PA3469 Bacterial bifunctional deaminase-reductase C-terminal domain-containing protein in Pseudomonas aeruginosa [Q9HYD7]

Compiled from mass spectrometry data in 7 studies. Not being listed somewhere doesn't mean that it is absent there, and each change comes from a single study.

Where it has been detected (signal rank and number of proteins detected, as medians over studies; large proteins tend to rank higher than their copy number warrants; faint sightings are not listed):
- cultured cells — #1600 of 3500 (6 studies, 600 to 1800)
- cultured cells (Pseudomonas aeruginosa with Pseudomonas phage phiKZ) — #1800 of 3300 (1 study)

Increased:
- Pseudomonas aeruginosa cultured in LB medium to early stationary phase | oxaborole-resistant mutant 5 vs wild type | 1.9x (n=4)
- Pseudomonas aeruginosa cultured in LB medium to early stationary phase | oxaborole-resistant mutant 10 vs wild type | 1.8x (n=4)
- Pseudomonas aeruginosa cultured in LB medium to early stationary phase | oxaborole-resistant mutant 11 vs wild type | 2.4x (n=4)

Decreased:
- Pseudomonas aeruginosa clinical isolate LESB58 grown in cation-adjusted Mueller-Hinton broth | carbenicillin (4 h) vs untreated 4 h control | 3.3x (n=4)